== Metabolites detected in mouse stool by negative-ion LC-MS (saline-infused, unirradiated controls) ==

This profile comes from stool of mice that received saline infusions and no irradiation, the control group of a study on iron overload and radiation. Feces hold undigested dietary material, compounds shed or secreted by the host gut, and products of the intestinal microbiota. Negative-mode LC-MS favours acidic compounds such as fatty acids, organic acids and phosphorylated metabolites.

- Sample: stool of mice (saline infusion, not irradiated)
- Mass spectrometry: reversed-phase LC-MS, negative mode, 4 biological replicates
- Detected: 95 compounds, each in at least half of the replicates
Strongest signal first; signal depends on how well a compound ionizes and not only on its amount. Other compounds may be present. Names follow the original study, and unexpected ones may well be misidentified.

- Butyric acid
- Linoleic acid
- Stearic acid
- FA 18:1
- Picolinic acid
- Palmitic acid
- Glucose
- Hypoxanthine
- Lactic acid
- Uracil
- Dodecanedioic acid
- Xanthine
- 5-Hydroxyindoleacetic acid
- FA 20:4
- Ribose
- Phosphate
- 2-Hydroxyglutaric acid or Citramalic acid
- Glucose 6-phosphate or Glucose 1-phosphate or Fructose 6-phosphate
- FA 18:3
- Rhamnose
- Docosahexaenoic acid
- Pantothenol
- Valeric acid
- Adenine
- EPA
- Ascorbic acid
- Valine
- FA 16:1
- 2-Oxoglutaric acid
- Succinic acid
- Threonine
- N-Acetylneuraminic acid
- Dihomo-gamma-linolenic acid
- Serine
- Aspartic acid
- 4-Pyridoxic acid
- Thymine
- Tyrosine
- Taurine
- Glutamine
- Pyruvic acid
- Docosapentaenoic acid
- Caproic acid
- Myristic acid
- Maltose
- Pelargonic acid
- Malic acid
- Phenylalanine
- 3D-(3,5/4)-Trihydroxycyclohexane-1,2-dione
- Mannitol
- N-Acetylornithine
- Sedoheptulose 1-phosphate
- Caprylic acid
- trans-4-Hydroxyproline
- Heptanoic acid
- Thymidine
- Cysteic acid
- dTMP
- Citric acid
- Arabitol
- Ribose 1-phosphate
- gamma-Oxalocrotonic acid
- Cysteinesulfinic acid
- Maltotriose
- N-Succinyl-glutamate 5-semialdehyde
- 2-Oxoglutaramic acid
- Asparagine
- Lauric acid
- Capric acid
- Glucosamine
- S-Adenosylhomocysteine
- dCMP
- Inosine
- Pantetheine
- Quinolinic acid
- Fumaric acid
- UMP
- FA 14:1
- Dehydroascorbic acid
- Sphinganine 1-phosphate
- N-Glycolylneuraminic acid
- Phosphoenolpyruvic acid
- Serotonin
- Guanosine
- Kynurenine
- Erythrose 4-phosphate
- 6-Phosphogluconolactone
- GMP
- Selenomethionine
- S-Adenosylmethionine
- 2-Phosphoglyceric acid or 3-Phosphoglyceric acid
- Bilirubin
- S1P
- Biliverdin
- Folic acid

Butyrate, a short-chain fatty acid made by gut bacteria through fermentation, gives the strongest signal. Next come long-chain fatty acids such as linoleic, stearic, oleic-type and palmitic acid, which are largely of dietary origin. Picolinic acid, a tryptophan-kynurenine pathway product, and purine bases such as hypoxanthine and xanthine also rank high.